**Sus scrofa XP_020941233.1 (actin-related protein 2/3 complex subunit 1B isoform X1)**

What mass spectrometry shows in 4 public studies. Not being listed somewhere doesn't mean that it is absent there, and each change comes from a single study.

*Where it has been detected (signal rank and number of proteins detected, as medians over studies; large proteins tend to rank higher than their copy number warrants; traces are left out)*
* muscle satellite cells: rank 340 of 2700 (1 study)
* mandibular alveolar bone: rank 190 of 400 (1 study)
* maxillary alveolar bone: rank 220 of 430 (1 study)
* skeletal muscle: rank 640 of 2100 (1 study)

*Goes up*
* skeletal muscle of domestic pigs; DMD exon 52 deletion vs wild type, younger than 1 week: quantified only in DMD <1 week (n=4)